Atypical kinase COQ8B, mitochondrial (Coq8b), Mus musculus

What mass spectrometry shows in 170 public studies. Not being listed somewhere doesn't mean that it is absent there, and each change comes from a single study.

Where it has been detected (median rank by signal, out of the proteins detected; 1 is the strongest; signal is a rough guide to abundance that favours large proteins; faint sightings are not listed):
* gastric epithelial cells [rank 1700 of 4400 (1 study)]
* hepatocytes [rank 2600 of 7100 (2 studies, 1400 to 3900)]
* T cells [rank 2500 of 6100 (1 study)]
* hypothalamus [rank 2600 of 6600 (2 studies, 1500 to 3800)]
* reprogrammed hepatocytes [rank 2000 of 3800 (1 study)]
* gonadal adipose tissue [rank 2600 of 6400 (1 study)]
* colon epithelial cells [rank 2700 of 6800 (3 studies, 2500 to 3300)]
* cerebral cortex [rank 2700 of 6300 (3 studies, 540 to 5000)]
* MIN6 cells [rank 3100 of 8300 (1 study)]
* colon epithelium (Mus musculus with Citrobacter rodentium) [rank 2700 of 6300 (1 study)]
* activated CD4+ T cells [rank 2500 of 4800 (1 study)]
* fibroblasts [rank 3200 of 7900 (1 study)]
* primary hepatocytes [rank 2600 of 4900 (2 studies, 2100 to 3100)]
* pancreatic islets [rank 3400 of 8400 (3 studies, 3100 to 3500)]
* Y1 cells [rank 2200 of 3400 (1 study)]
* mixed forebrain culture [rank 2300 of 3300 (1 study)]
* distal colon [rank 3100 of 6000 (1 study)]
* cortex [rank 3300 of 6700 (1 study)]
* proximal colon [rank 3100 of 5900 (1 study)]
* brain [rank 3600 of 7900 (6 studies, 2800 to 5800)]
* kidney [rank 3200 of 6000 (11 studies, middle half 2800 to 3700)]
* muscle stem cells [rank 3400 of 6900 (1 study)]
* brown adipose tissue [rank 3300 of 6000 (4 studies, 2100 to 4300)]
* ileum [rank 3400 of 6100 (1 study)]
* Th2 cells [rank 3700 of 7200 (1 study)]
* natural killer cells [rank 3000 of 4600 (1 study)]
* hippocampal neurons [rank 3700 of 7300 (2 studies, 3000 to 4400)]
* cultured microglia [rank 3700 of 7000 (1 study)]
* liver [rank 3500 of 6000 (36 studies, middle half 2900 to 4000)]
* macrophages [rank 3400 of 5500 (2 studies, 3100 to 3600)]
* preosteoclasts [rank 3400 of 5600 (1 study)]
* Hepa 1-6 cells [rank 4100 of 7800 (1 study)]
* lymph node T cells [rank 3900 of 7000 (1 study)]
* kidney tubules [rank 3800 of 6600 (1 study)]
* intestinal epithelial cells [rank 4000 of 7300 (1 study)]
* AML cells [rank 3500 of 5600 (1 study)]
* spinal cord stem cell cultures [rank 4200 of 7700 (1 study)]
* spleen [rank 4400 of 8400 (2 studies, 2900 to 5800)]
* dentate gyrus [rank 3300 of 4700 (1 study)]
* subcutaneous white adipose tissue [rank 4000 of 7100 (2 studies, 2900 to 5100)]
* hippocampus [rank 4100 of 7200 (2 studies, 3400 to 4700)]
* adipose tissue [rank 3900 of 6500 (1 study)]
* bone marrow-derived macrophages [rank 3900 of 6500 (3 studies, 3500 to 4000)]
* retina [rank 4100 of 7300 (3 studies, 2000 to 4800)]
* cortical neurons [rank 4100 of 6900 (3 studies, 1500 to 5100)]
* stomach [rank 4300 of 7700 (2 studies, 4100 to 4500)]
* B cells [rank 4200 of 7500 (1 study)]
* cerebellum [rank 4100 of 6900 (1 study)]
* small intestine [rank 3800 of 6000 (2 studies, 3100 to 4500)]
* gonadal white adipocytes [rank 4300 of 7600 (1 study)]
* heart left ventricle [rank 3600 of 5100 (1 study)]
* BV-2 cells [rank 4500 of 8100 (1 study)]
* colon [rank 4700 of 8800 (3 studies, 3800 to 5700)]
* embryonic stem cells [rank 4400 of 7500 (2 studies, 3500 to 5300)]
* bone marrow inflammatory monocytes [rank 4100 of 6700 (1 study)]
* brain endothelial cells [rank 4300 of 7200 (1 study)]
* ovary [rank 3900 of 5900 (1 study)]
* diaphragm [rank 4000 of 6100 (1 study)]
* lung [rank 4800 of 8400 (3 studies, 4800 to 5900)]
* IMG microglial cells [rank 4600 of 7700 (2 studies, 4300 to 4900)]
* blood progenitor cells [rank 4700 of 8300 (1 study)]
* epididymal white adipose tissue [rank 4000 of 5900 (2 studies, 2900 to 5100)]
* Th17 cells [rank 4100 of 6000 (1 study)]
* embryonic fibroblasts [rank 4300 of 6700 (5 studies, 2500 to 4900)]
* forebrain [rank 4600 of 7600 (1 study)]
* RAW264.7 cells [rank 4200 of 6200 (1 study)]
* large intestine [rank 4600 of 7300 (1 study)]
* kidney glomerulus [rank 5100 of 8800 (1 study)]
* pancreas [rank 4700 of 7400 (2 studies, 4600 to 4800)]
* tenocytes [rank 4300 of 6200 (1 study)]
* B16-F10 cells [rank 4700 of 7400 (1 study)]
* striatum [rank 5100 of 8800 (1 study)]
* hematopoietic progenitor cells [rank 4500 of 6600 (1 study)]
* embryo head [rank 4800 of 7400 (1 study)]
* thymus [rank 4900 of 7900 (2 studies, 4600 to 5200)]
* subcutaneous adipose tissue [rank 5200 of 8700 (1 study)]
* splenic red pulp macrophages [rank 4500 of 6400 (1 study)]
* C2C12 cells [rank 4700 of 7200 (1 study)]
* spinal cord [rank 4700 of 6900 (1 study)]
* intestine [rank 5000 of 7800 (2 studies, 4700 to 5300)]
* spinal cord macrophages [rank 5200 of 8400 (1 study)]
* CD4+ T cells [rank 4900 of 7100 (3 studies, 4400 to 5400)]
* primary neurons [rank 5600 of 9200 (1 study)]
* visceral adipose tissue [rank 5500 of 8700 (1 study)]
* CD8+ T cells [rank 5100 of 7400 (2 studies, 4900 to 5300)]
* thalamus [rank 5600 of 8800 (1 study)]
* hepatoma cells [rank 5700 of 8600 (1 study)]
* microglia [rank 5700 of 8500 (2 studies, 5000 to 6300)]
* glomeruli [rank 6400 of 9700 (1 study)]

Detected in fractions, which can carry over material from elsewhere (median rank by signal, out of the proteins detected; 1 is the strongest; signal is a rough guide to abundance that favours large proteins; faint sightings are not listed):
* bone marrow, membranes [rank 1500 of 8500 (1 study)]

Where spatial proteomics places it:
* mitochondrion [cortical neurons]

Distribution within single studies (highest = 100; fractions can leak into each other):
* cultured microglia 100, BV-2 cells 69, microglia 12
* kidney 100, liver 89, brain 48
* gonadal adipose tissue 100, subcutaneous white adipose tissue 84, small intestine 69, brain 68, down to heart 35

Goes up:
* LPS + IL-4 stimulation vs naive, in primary B cells from mouse lymph nodes, activated in culture: 12× (n=3)
* activated vs naive, in primary B cells from mouse lymph nodes: 6.3× (n=3)
* LPS and IL-4 (24 h) vs naive, in CD19+ B cells sorted from lymph nodes of adult C57BL/6 mice: 3.4× (n=3)
* TLR9 ligand added vs none, in Rock1 knockout B cells stimulated with anti-IgM and anti-CD40, in splenic CD23+ B cells from mice, purified and stimulated in vitro: 1.4× (n=4)
* anti-CD40 (40 h) vs naive, in B cells purified from lymph nodes of adult C57BL/6 mice: 2.8× (n=3)
* anti-CD40 + IL-4 (40 h) vs naive, in B cells purified from lymph nodes of adult C57BL/6 mice: 11× (n=3)
* anti-IgM (40 h) vs naive, in B cells purified from lymph nodes of adult C57BL/6 mice: 5.5× (n=3)
* anti-IgM + anti-CD40 (40 h) vs naive, in B cells purified from lymph nodes of adult C57BL/6 mice: 6.5× (n=3); this study has 2 more such comparisons
* DSS colitis day 10 vs healthy, in decellularized extracellular matrix of colon from mice: 1.7× (n=5)
* CYLD-deficient vs wild-type, day 3 of reprogramming, in mouse embryonic fibroblasts and early iPSC colonies during reprogramming with Yamanaka factors: 1.9× (n=3)
* 2i + LIF medium vs serum + LIF medium, in 46C mouse embryonic stem cells: 1.8× (n=2)
* muscle-specific Taz knockout vs wild type, both on high-fat control diet, in gastrocnemius muscle of adult male mice: 1.8× (n=5)
* Ssbp1 knockout vs control, in ultrapure mitochondria isolated from hearts of 11-week-old mice: 2.7× (n=5)
* Ssbp1 knockout vs control, in ultrapure mitochondria isolated from hearts of 17-week-old mice: 2.1× (n=5)
* heterozygous Chchd10 mutant knock-in vs wild type, in heart tissue of mice: 1.6× (n=4)
* Polrmt knockout vs control, in Percoll-purified mitochondria from hearts of mice: quantified only in Polrmt KO (n=9)
* Tfam knockout vs control, in Percoll-purified mitochondria from hearts of mice: quantified only in Tfam KO (n=2)
* DEN-induced tumor vs saline-treated liver, in mitochondria isolated from liver of adult C3H/HeJ mice: 6.4× (n=8)
* DEN-induced tumor vs nontumor tissue of DEN-treated mice, in mitochondria isolated from liver of adult C3H/HeJ mice: 1.7× (n=9)
* hepatocyte-specific HyD-LIR-Venus expression (Alb-Cre) vs HyD-LIR flox/flox control without Cre, in livers of 5-week-old HyD-LIR flox/flox mice: 1.9×
* hepatocyte Tsc1 knockout with RagA GTP vs wild type, in livers of adult female mice after 24 h fasting: 1.5× (n=4)
* liver-specific Lonp1 knockout vs wild type, in liver of mice: 5.8× (n=3)
* hepatocyte-specific Atg7 knockout vs control, in cytoplasmic fraction of livers from 3-month-old C57BL/6 mice: 1.5×
* partial hepatectomy vs control, in liver of mice: 2.2× (n=7)
* bleomycin (21 days) vs PBS, in wild type, in lung of adult C57BL/6J mice: 1.3× (n=3)
* 32 °C vs 37 °C, both in 350 mOsm/l medium, in quiescent primary lung fibroblasts from mice, grown to confluence in culture: 1.7× (n=2)
* cerulein-induced acute pancreatitis vs sham, in pancreas of mice: 2.2× (n=6)
* 24 h 2D culture of primary hepatocytes vs whole liver, in primary hepatocytes isolated from liver of adult male C57BL/6NTac mice and 2D-cultured vs liver of adult male C57BL/6NTac mice: quantified only in Cultured 24 h (n=8)
* early pachytene vs zygotene spermatocytes, in sorted male germ cells from mouse testis: 2.1× (n=3)
* PolgA mtDNA mutator vs wild type, both sedentary, in striatum of 30-week-old male mice: 1.3× (n=4)
* cold (5 °C) vs thermoneutral (30 °C), 3 weeks, in subcutaneous white adipose tissue of male C57BL/6J mice: 1.9× (n=5)

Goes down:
* sorafenib vs DMSO, in C2C12 mouse myotubes: 2.9× (n=3)
* doxycycline (4.5 h) vs untreated, both restimulated with anti-CD3, in mouse cytotoxic T lymphocytes (CD8+ effector T cells) expanded in culture: 1.8× (n=4)
* 24 h of epiblast-like cell induction vs untreated, in mouse embryonic stem cells (E14TG2a) differentiated towards epiblast-like cells: 1.9× (n=4)
* LPS (24 h) vs untreated, in Kdm5b knockout cells, in immortalized adult-derived mouse microglial (IMG) cells: 1.5× (n=3)
* LPS (24 h) vs untreated, in immortalized mouse macrophages (wild type): 2.8× (n=3)
* unilateral ureteral obstruction vs sham operation, in kidney of adult mice: 1.8× (n=5)
* IgE and IL-4 vs untreated, in cultured primary mouse mast cells: 3.4× (n=4)
* IgE and IL-33 vs untreated, in cultured primary mouse mast cells: 1.7× (n=4)
* IL-4 and IL-33 vs untreated, in cultured primary mouse mast cells: 1.6× (n=4)
* IgE, IL-4 and IL-33 vs untreated, in cultured primary mouse mast cells: 1.7× (n=4)
* TUT4/7 inhibitor 2266 vs DMSO vehicle, in Meis1/Hoxa9-transformed mouse leukemic cells: 1.8× (n=4)
* postnatal day 15 vs day 10, in oocytes isolated from mouse ovaries: 1.9× (n=6)
* early diplotene vs late pachytene spermatocytes, in sorted male germ cells from mouse testis: 1.5× (n=3)

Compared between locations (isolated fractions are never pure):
* kidney vs brain, in Mus musculus: 2× higher (n=2)
* liver vs brain, in Mus musculus: 1.8× higher (n=2)
* lung vs kidney, in Mus musculus: quantified only in kidney (n=3)